Title: Zymomonas mobilis Phospholipid/cholesterol/gamma-HCH transport system permease protein (ZMO1591)

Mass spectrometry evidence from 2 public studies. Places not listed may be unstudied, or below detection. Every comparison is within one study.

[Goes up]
cellobiose-adapted growth vs glucose growth, in cell pellets of Zymomonas mobilis ZM4 expressing Caulobacter crescentus glycosyl hydrolase GH3: 2.2× (n=3)

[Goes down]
25% hydrolysate vs minimal medium, in Zymomonas mobilis ZM4 cultures grown anaerobically: 1.9× (n=3)
50% hydrolysate vs minimal medium, in Zymomonas mobilis ZM4 cultures grown anaerobically: 1.9× (n=3)